APOOL – MICOS complex subunit in Sus scrofa [A0A5G2QPN0]

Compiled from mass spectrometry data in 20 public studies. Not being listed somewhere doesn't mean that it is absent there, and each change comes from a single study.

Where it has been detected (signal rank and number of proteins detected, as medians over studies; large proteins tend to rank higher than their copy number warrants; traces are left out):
- heart | #380 of 2400 (1 study)
- anterior pituitary cells | #880 of 6400 (1 study)
- heart | #480 of 1400 (1 study)
- bladder urothelium | #300 of 490 (1 study)
- heart left ventricle | #480 of 1300 (1 study)
- granulosa cells | #850 of 3100 (1 study)
- IPEC-J2 cells (Sus scrofa with Salmonella enterica) | #840 of 2100 (1 study)
- kidney | #1100 of 3300 (1 study)
- IPEC-J2 cells | #900 of 2000 (1 study)
- liver | #1600 of 5600 (1 study)
- pancreatic ductal organoids | #2100 of 8300 (1 study)
- skeletal muscle | #1400 of 3000 (1 study)
- pancreas | #2100 of 6500 (2 studies)
- peripheral blood mononuclear cells | #1400 of 2800 (1 study)
- distal colon | #1600 of 3200 (1 study)
- longissimus dorsi muscle | #2200 of 5100 (1 study)
- lung | #2200 of 4600 (1 study)
- stomach pylorus | #1800 of 3000 (1 study)
- proximal colon | #2000 of 3500 (1 study)
- lung lower lobe | #2000 of 3200 (1 study)
- duodenum | #2300 of 3500 (1 study)
- endometrium | #3100 of 5100 (1 study)
- lung | #3700 of 6100 (1 study)

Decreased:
- longissimus dorsi muscle of small-body Lijiang pigs; 6 months vs 0 months old, small-body Lijiang pigs: 1.6-fold (n=3)